# C1qtnf4 – Complement C1q tumor necrosis factor-related protein 4, Mus musculus

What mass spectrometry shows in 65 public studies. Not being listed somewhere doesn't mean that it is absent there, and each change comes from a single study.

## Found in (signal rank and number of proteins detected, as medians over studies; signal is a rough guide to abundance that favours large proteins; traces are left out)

  primary neurons  #1000 of 9200 (1 study)
  dentate gyrus  #1200 of 3800 (2 studies, 400 to 1900)
  Th17 cells  #1100 of 3100 (1 study)
  cerebrospinal fluid  #1000 of 1900 (3 studies, 890 to 1200)
  cortical neurons  #1900 of 6000 (3 studies, 1400 to 4000)
  Purkinje cells  #1400 of 2600 (1 study)
  forebrain excitatory neurons  #2100 of 4700 (1 study)
  olfactory bulb  #2500 of 5200 (2 studies, 1600 to 3300)
  thalamus  #3700 of 8800 (1 study)
  cerebellum  #3100 of 6000 (3 studies, 2600 to 4900)
  brain  #3400 of 6400 (18 studies, middle half 2900 to 3800)
  hypothalamus  #3500 of 6700 (4 studies, 3200 to 4300)
  astrocytes  #3400 of 6200 (1 study)
  striatum  #3700 of 7200 (4 studies, 3400 to 5400)
  hippocampus  #3400 of 6000 (15 studies, middle half 2700 to 3600)
  prefrontal cortex  #3700 of 5700 (2 studies, 3500 to 3900)
  cerebral cortex  #4100 of 7000 (5 studies, 1800 to 4800)
  hippocampal neurons  #4400 of 8000 (1 study)

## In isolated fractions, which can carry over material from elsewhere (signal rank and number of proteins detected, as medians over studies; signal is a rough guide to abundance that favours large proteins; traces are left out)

  primary neurons, culture medium  #110 of 470 (1 study)
  brain, extracellular vesicles  #1100 of 3700 (1 study)

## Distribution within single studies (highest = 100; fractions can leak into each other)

  cerebral cortex 100, hippocampus 69, cerebellum 49
  olfactory bulb 100, striatum 83, frontal cortex 79, hippocampus 78, down to cerebellum 45

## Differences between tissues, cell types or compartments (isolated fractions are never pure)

  cerebellum vs frontal cortex [Mus musculus]: 1.8x lower (n=8)
  dorsal spinal cord vs dorsal root ganglia [Mus musculus]: quantified only in Spinal cord (n=6)